# Mus musculus Ppp3r2 (Calcineurin subunit B type 2)

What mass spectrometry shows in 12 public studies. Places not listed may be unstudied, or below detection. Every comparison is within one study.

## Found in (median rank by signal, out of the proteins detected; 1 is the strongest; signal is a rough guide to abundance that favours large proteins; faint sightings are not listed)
round spermatids | #920 of 6100 (2 studies, 890 to 940)
sperm | #1100 of 4200 (3 studies, 970 to 1700)
testis | #1700 of 5200 (5 studies, 1100 to 3000)
spermatogonia | #4200 of 7300 (1 study)

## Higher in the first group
early diplotene vs late pachytene spermatocytes [sorted male germ cells from mouse testis]: 3.2-fold (n=3)

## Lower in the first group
human aromatase overexpression (AROM+) vs wild type [testis of 11-month-old male mice]: 2-fold (n=3)
Mov10l1 conditional knockout vs littermate control [testes of adult mice]: 2.5-fold (n=5)
NHWD870 (4 mg/kg, 3 weeks) vs untreated [testis of six-week-old male C57 mice]: 1.5-fold (n=3)